HSD17B2, Uncharacterized protein in Gallus gallus

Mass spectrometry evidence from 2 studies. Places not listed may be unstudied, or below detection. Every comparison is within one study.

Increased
chondrogenic micromass cultures from chicken embryonic limb bud chondroprogenitor cells | day 15 vs day 1 of chondrogenic culture | 2.2-fold (n=3)
chondrogenic micromass cultures from chicken embryonic limb bud chondroprogenitor cells | day 6 vs day 1 of chondrogenic culture | 1.7-fold (n=3)

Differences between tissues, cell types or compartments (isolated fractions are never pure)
Gallus gallus embryo cells | migrasomes (collagen) vs cell body | 4.4-fold higher (n=3)
Gallus gallus embryo cells | migrasomes (trypsin) vs cell body | 4-fold higher (n=2)